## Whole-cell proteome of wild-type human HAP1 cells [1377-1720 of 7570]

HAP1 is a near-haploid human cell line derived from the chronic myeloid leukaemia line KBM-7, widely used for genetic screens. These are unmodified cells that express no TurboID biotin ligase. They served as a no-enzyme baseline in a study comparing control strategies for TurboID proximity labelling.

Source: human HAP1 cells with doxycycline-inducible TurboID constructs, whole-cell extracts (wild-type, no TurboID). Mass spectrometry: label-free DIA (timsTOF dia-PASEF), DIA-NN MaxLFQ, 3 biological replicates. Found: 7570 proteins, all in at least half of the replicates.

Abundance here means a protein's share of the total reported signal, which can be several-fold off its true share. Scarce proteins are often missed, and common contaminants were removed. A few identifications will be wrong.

1377. Neurolysin, mitochondrial (NLN); 0.013%
1378. SWI/SNF-related matrix-associated actin-dependent regulator of chromatin subfamily A member 4 (SMARCA4); 0.013%
1379. Nucleoside diphosphate kinase homolog 7 (NME7); 0.013%
1380. Small ribosomal subunit protein mS23 (MRPS23); 0.013%
1381. Nonsense-mediated mRNA decay factor SMG7 (SMG7); 0.013%
1382. Apoptosis regulator BAX (BAX); 0.013%
1383. Chromatin target of PRMT1 protein (CHTOP); 0.013%
1384. Transforming protein RhoA (RHOA); 0.013%
1385. Cullin-2 (CUL2); 0.013%
1386. ADP-ribosylation factor-like protein 2 (ARL2); 0.013%
1387. AP-3 complex subunit beta-1 (AP3B1); 0.013%
1388. Small ribosomal subunit protein bS1m (MRPS28); 0.013%
1389. RNA polymerase II-associated factor 1 homolog (PAF1); 0.013%
1390. Large ribosomal subunit protein mL39 (MRPL39); 0.013%
1391. Ubiquitin carboxyl-terminal hydrolase isozyme L5 (UCHL5); 0.013%
1392. Ribosome biogenesis protein WDR12 (WDR12); 0.013%
1393. U4/U6 small nuclear ribonucleoprotein Prp31 (PRPF31); 0.013%
1394. Small ribosomal subunit protein mS22 (MRPS22); 0.013%
1395. WD repeat-containing protein 82 (WDR82); 0.013%
1396. ATPase inhibitor, mitochondrial (ATP5IF1); 0.013%
1397. Ribosomal RNA processing protein 1 homolog A (RRP1); 0.013%
1398. LYR motif-containing protein 4 (LYRM4); 0.013%
1399. Ribosomal RNA processing protein 1 homolog B (RRP1B); 0.013%
1400. Protein S100-A13 (S100A13); 0.013%
1401. Ras-related protein Rab-18 (RAB18); 0.013%
1402. Polymerase delta-interacting protein 3 (POLDIP3); 0.013%
1403. Nucleoredoxin (NXN); 0.013%
1404. Catalase (CAT); 0.013%
1405. cAMP-regulated phosphoprotein 19 (ARPP19); 0.013%
1406. Adipose-secreted signaling protein (ADISSP); 0.013%
1407. RNA-binding protein 25 (RBM25); 0.013%
1408. Uridine 5'-monophosphate synthase (UMPS); 0.013%
1409. Mitochondrial import receptor subunit TOM40 homolog (TOMM40); 0.013%
1410. ATP-dependent RNA helicase DDX50 (DDX50); 0.013%
1411. Protein TASOR (TASOR); 0.013%
1412. Spliceosome-associated protein CWC15 homolog (CWC15); 0.013%
1413. Ras-related protein Rab-13 (RAB13); 0.013%
1414. Charged multivesicular body protein 1a (CHMP1A); 0.013%
1415. MORF4 family-associated protein 1 (MRFAP1); 0.013%
1416. TATA-binding protein-associated factor 2N (TAF15); 0.013%
1417. AP-1 complex subunit mu-1 (AP1M1); 0.013%
1418. KN motif and ankyrin repeat domain-containing protein 2 (KANK2); 0.013%
1419. GRIP1-associated protein 1 (GRIPAP1); 0.013%
1420. Proteasome assembly chaperone 1 (PSMG1); 0.013%
1421. Centromere protein F (CENPF); 0.013%
1422. Glycogen phosphorylase, brain form (PYGB); 0.013%
1423. NADH dehydrogenase [ubiquinone] iron-sulfur protein 3, mitochondrial (NDUFS3); 0.013%
1424. DnaJ homolog subfamily B member 2 (DNAJB2); 0.013%
1425. Flavin reductase (NADPH) (BLVRB); 0.013%
1426. Transcriptional regulator QRICH1 (QRICH1); 0.013%
1427. Serine/threonine-protein kinase PRP4 homolog (PRP4K); 0.013%
1428. MKI67 FHA domain-interacting nucleolar phosphoprotein (NIFK); 0.013%
1429. Proteasome adapter and scaffold protein ECM29 (ECPAS); 0.013%
1430. SEC23-interacting protein (SEC23IP); 0.013%
1431. NAD-dependent malic enzyme, mitochondrial (ME2); 0.013%
1432. Elongator complex protein 2 (ELP2); 0.013%
1433. Peptidyl-prolyl cis-trans isomerase FKBP7 (FKBP7); 0.013%
1434. Outer kinetochore KNL1 complex subunit KNL1 (KNL1); 0.013%
1435. Enhancer of mRNA-decapping protein 4 (EDC4); 0.013%
1436. Sorting nexin-5 (SNX5); 0.013%
1437. Gamma-glutamylcyclotransferase (GGCT); 0.013%
1438. DNA topoisomerase 1 (TOP1); 0.013%
1439. WD repeat-containing protein 36 (WDR36); 0.013%
1440. Serine/threonine-protein kinase N2 (PKN2); 0.013%
1441. V-type proton ATPase subunit G 1 (ATP6V1G1); 0.013%
1442. Glycogenin-1 (GYG1); 0.013%
1443. Pescadillo homolog (PES1); 0.013%
1444. 5'-nucleotidase domain-containing protein 2 (NT5DC2); 0.013%
1445. Chromobox protein homolog 1 (CBX1); 0.013%
1446. NADH dehydrogenase [ubiquinone] 1 alpha subcomplex subunit 5 (NDUFA5); 0.013%
1447. Coiled-coil domain-containing protein 6 (CCDC6); 0.013%
1448. NADH dehydrogenase [ubiquinone] 1 alpha subcomplex subunit 8 (NDUFA8); 0.013%
1449. Diphthine methyl ester synthase (DPH5); 0.013%
1450. Lysosome-associated membrane glycoprotein 2 (LAMP2); 0.013%
1451. E3 ubiquitin-protein ligase HUWE1 (HUWE1); 0.013%
1452. RRP15-like protein (RRP15); 0.013%
1453. Stomatin (STOM); 0.013%
1454. Tetraspanin-3 (TSPAN3); 0.013%
1455. Medium-chain specific acyl-CoA dehydrogenase, mitochondrial (ACADM); 0.013%
1456. Ribosome biogenesis protein BOP1 (BOP1); 0.013%
1457. Cleavage stimulation factor subunit 3 (CSTF3); 0.013%
1458. tRNA-splicing endonuclease subunit Sen34 (TSEN34); 0.013%
1459. Mediator of RNA polymerase II transcription subunit 17 (MED17); 0.013%
1460. Drebrin-like protein (DBNL); 0.013%
1461. DNA topoisomerase 2-beta (TOP2B); 0.013%
1462. Serpin B9 (SERPINB9); 0.013%
1463. AP-1 complex subunit gamma-1 (AP1G1); 0.013%
1464. Epiplakin (EPPK1); 0.013%
1465. Nuclear pore complex protein Nup214 (NUP214); 0.013%
1466. Nuclear cap-binding protein subunit 1 (NCBP1); 0.013%
1467. Phosphomannomutase 2 (PMM2); 0.012%
1468. Coiled-coil domain-containing protein 86 (CCDC86); 0.012%
1469. U2 snRNP-associated SURP motif-containing protein (U2SURP); 0.012%
1470. Glycogen debranching enzyme (AGL); 0.012%
1471. Protein unc-45 homolog A (UNC45A); 0.012%
1472. Cytochrome c1, heme protein, mitochondrial (CYC1); 0.012%
1473. Phosphoglycerate kinase 2 (PGK2); 0.012%
1474. Nuclear pore complex protein Nup133 (NUP133); 0.012%
1475. Probable rRNA-processing protein EBP2 (EBNA1BP2); 0.012%
1476. Isocitrate dehydrogenase [NAD] subunit beta, mitochondrial (IDH3B); 0.012%
1477. Tyrosine-protein phosphatase non-receptor type 11 (PTPN11); 0.012%
1478. Surfeit locus protein 4 (SURF4); 0.012%
1479. E3 ubiquitin-protein ligase CBL (CBL); 0.012%
1480. UDP-N-acetylglucosamine--peptide N-acetylglucosaminyltransferase 110 kDa subunit (OGT); 0.012%
1481. Rho GTPase-activating protein 1 (ARHGAP1); 0.012%
1482. Nuclear receptor-binding protein (NRBP1); 0.012%
1483. cAMP-dependent protein kinase type I-beta regulatory subunit (PRKAR1B); 0.012%
1484. Exocyst complex component 5 (EXOC5); 0.012%
1485. 2-oxoglutarate dehydrogenase complex component E1 (OGDH); 0.012%
1486. General transcription factor IIH subunit 1 (GTF2H1); 0.012%
1487. Pyridoxal phosphate homeostasis protein (PLPBP); 0.012%
1488. Polyribonucleotide nucleotidyltransferase 1, mitochondrial (PNPT1); 0.012%
1489. Guanine nucleotide-binding protein G(i) subunit alpha-2 (GNAI2); 0.012%
1490. Exocyst complex component 3 (EXOC3); 0.012%
1491. Thymidylate kinase (DTYMK); 0.012%
1492. Transcription factor SOX-2 (SOX2); 0.012%
1493. E3 ubiquitin-protein ligase UBR4 (UBR4); 0.012%
1494. Ribosomal protein eL22-like (RPL22L1); 0.012%
1495. Ras-related protein Rab-35 (RAB35); 0.012%
1496. Homeobox protein OTX2 (OTX2); 0.012%
1497. Programmed cell death protein 6 (PDCD6); 0.012%
1498. DNA excision repair protein ERCC-6-like (ERCC6L); 0.012%
1499. Exportin-T (XPOT); 0.012%
1500. 3-hydroxyisobutyryl-CoA hydrolase, mitochondrial (HIBCH); 0.012%
1501. Nucleolar transcription factor 1 (UBTF); 0.012%
1502. Golgin subfamily A member 3 (GOLGA3); 0.012%
1503. Sorting nexin-12 (SNX12); 0.012%
1504. Aminopeptidase B (RNPEP); 0.012%
1505. Dynein axonemal assembly factor 5 (DNAAF5); 0.012%
1506. Guanine nucleotide-binding protein G(I)/G(S)/G(O) subunit gamma-5 (GNG5); 0.012%
1507. Small subunit processome component 20 homolog (UTP20); 0.012%
1508. Emerin (EMD); 0.012%
1509. Glutathione synthetase (GSS); 0.012%
1510. Protein IWS1 homolog (IWS1); 0.012%
1511. Succinate dehydrogenase [ubiquinone] iron-sulfur subunit, mitochondrial (SDHB); 0.012%
1512. Nuclear RNA export factor 1 (NXF1); 0.012%
1513. PMS1 protein homolog 1 (PMS1); 0.012%
1514. Mitochondrial import inner membrane translocase subunit Tim8 A (TIMM8A); 0.012%
1515. Zinc phosphodiesterase ELAC protein 2 (ELAC2); 0.012%
1516. AP-2 complex subunit sigma (AP2S1); 0.012%
1517. Fumarylacetoacetase (FAH); 0.012%
1518. Ubiquitin carboxyl-terminal hydrolase 10 (USP10); 0.012%
1519. Structural maintenance of chromosomes flexible hinge domain-containing protein 1 (SMCHD1); 0.012%
1520. Phosphomevalonate kinase (PMVK); 0.012%
1521. NEDD8-activating enzyme E1 catalytic subunit (UBA3); 0.012%
1522. Dynamin-3 (DNM3); 0.012%
1523. Putative heat shock protein HSP 90-beta 4 (HSP90AB4P); 0.012%
1524. NHL repeat-containing protein 2 (NHLRC2); 0.012%
1525. S-methyl-5'-thioadenosine phosphorylase (MTAP); 0.012%
1526. Guanine nucleotide-binding protein G(s) subunit alpha isoforms XLas (GNAS); 0.012%
1527. Signal transducer and activator of transcription 1-alpha/beta (STAT1); 0.012%
1528. DNA-directed RNA polymerases I, II, and III subunit RPABC5 (POLR2L); 0.012%
1529. Erlin-2 (ERLIN2); 0.012%
1530. Cyclin-A2 (CCNA2); 0.012%
1531. GRB10-interacting GYF protein 2 (GIGYF2); 0.012%
1532. 14 kDa phosphohistidine phosphatase (PHPT1); 0.012%
1533. Chromosome-associated kinesin KIF4A (KIF4A); 0.012%
1534. E3 ubiquitin-protein ligase ZNF598 (ZNF598); 0.012%
1535. Developmentally-regulated GTP-binding protein 2 (DRG2); 0.012%
1536. Protein MAK16 homolog (MAK16); 0.012%
1537. Reticulon-4 (RTN4); 0.012%
1538. Glycogen [starch] synthase, muscle (GYS1); 0.012%
1539. CWF19-like protein 1 (CWF19L1); 0.012%
1540. Nucleolar protein 16 (NOP16); 0.012%
1541. Neudesin (NENF); 0.012%
1542. Ribonucleases P/MRP protein subunit POP1 (POP1); 0.012%
1543. MOB-like protein phocein (MOB4); 0.012%
1544. Peptidyl-prolyl cis-trans isomerase FKBP9 (FKBP9); 0.012%
1545. Sec1 family domain-containing protein 1 (SCFD1); 0.012%
1546. DNA primase small subunit (PRIM1); 0.012%
1547. DnaJ homolog subfamily B member 11 (DNAJB11); 0.012%
1548. Ras suppressor protein 1 (RSU1); 0.012%
1549. Protein transport protein Sec24C (SEC24C); 0.012%
1550. KIF-binding protein (KIFBP); 0.012%
1551. Nucleoporin NUP35 (NUP35); 0.012%
1552. Cullin-4A (CUL4A); 0.012%
1553. Protein LLP homolog (LLPH); 0.012%
1554. Exosome complex component RRP42 (EXOSC7); 0.012%
1555. Cathepsin Z (CTSZ); 0.012%
1556. Signal transducer and activator of transcription 3 (STAT3); 0.012%
1557. Cleavage stimulation factor subunit 1 (CSTF1); 0.012%
1558. Protein RRP5 homolog (PDCD11); 0.012%
1559. Ran-binding protein 3 (RANBP3); 0.012%
1560. Beta-hexosaminidase subunit alpha (HEXA); 0.012%
1561. E3 ubiquitin-protein ligase TRIP12 (TRIP12); 0.012%
1562. Cytochrome b-c1 complex subunit 6, mitochondrial (UQCRH); 0.012%
1563. Uncharacterized protein KIAA1671 (KIAA1671); 0.012%
1564. Protein diaphanous homolog 1 (DIAPH1); 0.012%
1565. Rac GTPase-activating protein 1 (RACGAP1); 0.012%
1566. Protein Red (IK); 0.012%
1567. Nuclear pore complex protein Nup205 (NUP205); 0.012%
1568. Golgi to ER traffic protein 4 homolog (GET4); 0.012%
1569. WD repeat-containing protein 75 (WDR75); 0.012%
1570. FAS-associated factor 2 (FAF2); 0.012%
1571. Kinesin-like protein KIF2A (KIF2A); 0.012%
1572. TP53-binding protein 1 (TP53BP1); 0.011%
1573. Etoposide-induced protein 2.4 homolog (EI24); 0.011%
1574. Pterin-4-alpha-carbinolamine dehydratase (PCBD1); 0.011%
1575. Putative peptidyl-tRNA hydrolase PTRHD1 (PTRHD1); 0.011%
1576. Translin-associated protein X (TSNAX); 0.011%
1577. Glia maturation factor beta (GMFB); 0.011%
1578. Mitochondrial-processing peptidase subunit beta (PMPCB); 0.011%
1579. Protein Njmu-R1 (C17orf75); 0.011%
1580. Pre-mRNA-splicing factor RBM22 (RBM22); 0.011%
1581. Echinoderm microtubule-associated protein-like 4 (EML4); 0.011%
1582. Negative elongation factor C/D (NELFCD); 0.011%
1583. Deoxyhypusine hydroxylase (DOHH); 0.011%
1584. WW domain-binding protein 11 (WBP11); 0.011%
1585. Cyclin-G-associated kinase (GAK); 0.011%
1586. Protein ERGIC-53 (LMAN1); 0.011%
1587. Nuclear transcription factor Y subunit gamma (NFYC); 0.011%
1588. Cysteine--tRNA ligase, cytoplasmic (CARS1); 0.011%
1589. AP-1 complex subunit beta-1 (AP1B1); 0.011%
1590. Nucleoporin SEH1 (SEH1L); 0.011%
1591. Cell division cycle and apoptosis regulator protein 1 (CCAR1); 0.011%
1592. Dynein light chain Tctex-type 1 (DYNLT1); 0.011%
1593. Mapk-regulated corepressor-interacting protein 1 (MCRIP1); 0.011%
1594. Helicase MOV-10 (MOV10); 0.011%
1595. Mediator of RNA polymerase II transcription subunit 16 (MED16); 0.011%
1596. General transcription factor 3C polypeptide 3 (GTF3C3); 0.011%
1597. mRNA cap guanine-N(7) methyltransferase (RNMT); 0.011%
1598. Alpha-endosulfine (ENSA); 0.011%
1599. E3 ubiquitin-protein ligase HERC2 (HERC2); 0.011%
1600. GTPase-activating protein and VPS9 domain-containing protein 1 (GAPVD1); 0.011%
1601. 3-beta-hydroxysteroid-Delta(8),Delta(7)-isomerase (EBP); 0.011%
1602. Xaa-Pro aminopeptidase 1 (XPNPEP1); 0.011%
1603. Exosome complex component RRP4 (EXOSC2); 0.011%
1604. Squalene synthase (FDFT1); 0.011%
1605. Vacuolar protein sorting-associated protein 29 (VPS29); 0.011%
1606. 17S U2 SnRNP complex component HTATSF1 (HTATSF1); 0.011%
1607. Acyl-coenzyme A thioesterase 13 (ACOT13); 0.011%
1608. Calcium-regulated heat-stable protein 1 (CARHSP1); 0.011%
1609. Dihydropteridine reductase (QDPR); 0.011%
1610. Cullin-1 (CUL1); 0.011%
1611. Protein NDRG3 (NDRG3); 0.011%
1612. Sister chromatid cohesion protein PDS5 homolog A (PDS5A); 0.011%
1613. Protein enabled homolog (ENAH); 0.011%
1614. Proteasome assembly chaperone 2 (PSMG2); 0.011%
1615. Nucleolar complex protein 2 homolog (NOC2L); 0.011%
1616. Cyclin-dependent kinase 2 (CDK2); 0.011%
1617. L-aminoadipate-semialdehyde dehydrogenase-phosphopantetheinyl transferase (AASDHPPT); 0.011%
1618. Serine/threonine-protein phosphatase 1 regulatory subunit 10 (PPP1R10); 0.011%
1619. Probable serine carboxypeptidase CPVL (CPVL); 0.011%
1620. Splicing factor 3B subunit 5 (SF3B5); 0.011%
1621. Periodic tryptophan protein 2 homolog (PWP2); 0.011%
1622. Cohesin subunit SA-2 (STAG2); 0.011%
1623. Twinfilin-1 (TWF1); 0.011%
1624. Na(+)/H(+) exchange regulatory cofactor NHE-RF1 (NHERF1); 0.011%
1625. Translation initiation factor eIF2B subunit gamma (EIF2B3); 0.011%
1626. Serine/threonine-protein phosphatase 4 catalytic subunit (PPP4C); 0.011%
1627. Microsomal glutathione S-transferase 1 (MGST1); 0.011%
1628. Serine/threonine-protein phosphatase 2A activator (PTPA); 0.011%
1629. RRP12-like protein (RRP12); 0.011%
1630. Band 4.1-like protein 3 (EPB41L3); 0.011%
1631. ATP-dependent 6-phosphofructokinase, muscle type (PFKM); 0.011%
1632. Protein PRRC2C (PRRC2C); 0.011%
1633. NADH dehydrogenase [ubiquinone] 1 alpha subcomplex subunit 13 (NDUFA13); 0.011%
1634. Golgi resident protein GCP60 (ACBD3); 0.011%
1635. Probable ATP-dependent RNA helicase DDX56 (DDX56); 0.011%
1636. NudC domain-containing protein 2 (NUDCD2); 0.011%
1637. Clathrin interactor 1 (CLINT1); 0.011%
1638. Acetyl-CoA carboxylase 1 (ACACA); 0.011%
1639. 2',5'-phosphodiesterase 12 (PDE12); 0.011%
1640. ADP-ribosylation factor 5 (ARF5); 0.011%
1641. Kinesin-like protein KIF20B (KIF20B); 0.011%
1642. Tumor susceptibility gene 101 protein (TSG101); 0.011%
1643. Actin-related protein 2/3 complex subunit 1B (ARPC1B); 0.011%
1644. V-type proton ATPase subunit H (ATP6V1H); 0.011%
1645. U3 small nucleolar RNA-associated protein 15 homolog (UTP15); 0.011%
1646. Heme-binding protein 2 (HEBP2); 0.011%
1647. Dynein light chain 1, cytoplasmic (DYNLL1); 0.011%
1648. Pyruvate dehydrogenase protein X component, mitochondrial (PDHX); 0.011%
1649. GTP-binding protein Rheb (RHEB); 0.011%
1650. Regulation of nuclear pre-mRNA domain-containing protein 1A (RPRD1A); 0.011%
1651. Protein Dr1 (DR1); 0.011%
1652. L-xylulose reductase (DCXR); 0.011%
1653. F-box only protein 22 (FBXO22); 0.011%
1654. WD repeat-containing protein 44 (WDR44); 0.011%
1655. Glutamate dehydrogenase 1, mitochondrial (GLUD1); 0.011%
1656. MAX gene-associated protein (MGA); 0.011%
1657. Mitochondrial import inner membrane translocase subunit TIM50 (TIMM50); 0.011%
1658. Calcium/calmodulin-dependent protein kinase type II subunit delta (CAMK2D); 0.011%
1659. tRNA (adenine(58)-N(1))-methyltransferase catalytic subunit TRMT61A (TRMT61A); 0.011%
1660. Phosducin-like protein 3 (PDCL3); 0.011%
1661. Decreased expression in renal and prostate cancer protein (DERPC); 0.011%
1662. Transmembrane protein 33 (TMEM33); 0.011%
1663. Kinetochore protein Spc24 (SPC24); 0.011%
1664. Inosine-5'-monophosphate dehydrogenase 1 (IMPDH1); 0.011%
1665. UDP-N-acetylhexosamine pyrophosphorylase-like protein 1 (UAP1L1); 0.011%
1666. Phosphoacetylglucosamine mutase (PGM3); 0.011%
1667. Large ribosomal subunit protein mL40 (MRPL40); 0.011%
1668. Thioredoxin domain-containing protein 9 (TXNDC9); 0.011%
1669. Filamin-C (FLNC); 0.011%
1670. HAUS augmin-like complex subunit 3 (HAUS3); 0.011%
1671. Protein FRG1 (FRG1); 0.011%
1672. Luc7-like protein 3 (LUC7L3); 0.011%
1673. RING finger and CHY zinc finger domain-containing protein 1 (RCHY1); 0.011%
1674. Creatine kinase U-type, mitochondrial (CKMT1A); 0.011%
1675. Ubiquitin-like modifier-activating enzyme 6 (UBA6); 0.011%
1676. Propionyl-CoA carboxylase alpha chain, mitochondrial (PCCA); 0.011%
1677. Dynein light chain 2, cytoplasmic (DYNLL2); 0.011%
1678. Cyclin-dependent kinases regulatory subunit 2 (CKS2); 0.011%
1679. Cyclin-dependent kinase 2-associated protein 1 (CDK2AP1); 0.011%
1680. Eukaryotic translation initiation factor 4E-binding protein 1 (EIF4EBP1); 0.011%
1681. Putative hydrolase DDAH2 (DDAH2); 0.011%
1682. Cyclin-dependent kinase 5 (CDK5); 0.011%
1683. Deubiquitinase OTUD6B (OTUD6B); 0.011%
1684. Cytoplasmic FMR1-interacting protein 1 (CYFIP1); 0.011%
1685. tRNA methyltransferase 10 homolog C (TRMT10C); 0.011%
1686. Chromatin assembly factor 1 subunit B (CHAF1B); 0.011%
1687. UDP-glucose:glycoprotein glucosyltransferase 1 (UGGT1); 0.011%
1688. E3 UFM1-protein ligase 1 (UFL1); 0.011%
1689. Calpain-2 catalytic subunit (CAPN2); 0.011%
1690. Intron Large complex component GCFC2 (GCFC2); 0.011%
1691. Synaptosomal-associated protein 29 (SNAP29); 0.011%
1692. WD repeat and HMG-box DNA-binding protein 1 (WDHD1); 0.011%
1693. U3 small nucleolar RNA-associated protein 18 homolog (UTP18); 0.011%
1694. Cyclin-dependent kinase 4 (CDK4); 0.011%
1695. Protein PRRC1 (PRRC1); 0.011%
1696. UDP-N-acetylhexosamine pyrophosphorylase (UAP1); 0.011%
1697. WD repeat-containing protein 5 (WDR5); 0.01%
1698. Hsp70-binding protein 1 (HSPBP1); 0.01%
1699. ADP-ribosylation factor-like protein 8B (ARL8B); 0.01%
1700. Fructosamine-3-kinase (FN3K); 0.01%
1701. Signal peptidase complex catalytic subunit SEC11A (SEC11A); 0.01%
1702. Protein phosphatase 3 catalytic subunit alpha (PPP3CA); 0.01%
1703. Nuclear pore complex protein Nup153 (NUP153); 0.01%
1704. Vesicle-fusing ATPase (NSF); 0.01%
1705. UPF0488 protein C8orf33 (C8orf33); 0.01%
1706. CD2 antigen cytoplasmic tail-binding protein 2 (CD2BP2); 0.01%
1707. Immunoglobulin-binding protein 1 (IGBP1); 0.01%
1708. Protein transport protein Sec61 subunit beta (SEC61B); 0.01%
1709. Shootin-1 (SHTN1); 0.01%
1710. Prenylcysteine oxidase 1 (PCYOX1); 0.01%
1711. NAD(P)H-hydrate epimerase (NAXE); 0.01%
1712. Cullin-4B (CUL4B); 0.01%
1713. Splicing factor 3B subunit 4 (SF3B4); 0.01%
1714. ESF1 homolog (ESF1); 0.01%
1715. Bifunctional 3'-phosphoadenosine 5'-phosphosulfate synthase 1 (PAPSS1); 0.01%
1716. NADH dehydrogenase [ubiquinone] 1 alpha subcomplex subunit 9, mitochondrial (NDUFA9); 0.01%
1717. Transducin beta-like protein 3 (TBL3); 0.01%
1718. Nuclear pore complex protein Nup85 (NUP85); 0.01%
1719. Tripeptidyl-peptidase 2 (TPP2); 0.01%
1720. Inositol-3-phosphate synthase 1 (ISYNA1); 0.01%